# Chlamydomonas reinhardtii CHLRE_14g628050v5 (Conserved oligomeric Golgi complex subunit 1)

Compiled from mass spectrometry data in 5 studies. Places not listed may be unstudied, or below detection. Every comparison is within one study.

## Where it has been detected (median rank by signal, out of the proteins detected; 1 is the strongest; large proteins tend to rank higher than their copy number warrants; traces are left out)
- cultured cells; no. 3200 of 7100 (3 studies, 1700 to 3300)

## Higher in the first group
- very low CO2 (24 h) vs high CO2, in wild type [Chlamydomonas reinhardtii CC-4349 cells grown photoautotrophically]: 1.5× (n=6)

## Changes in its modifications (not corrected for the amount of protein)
- S1303 phosphorylation (CHLRE_14g628050v5): PetD ΔN vs wild type [Chlamydomonas reinhardtii cells]: 1.9× higher (n=4)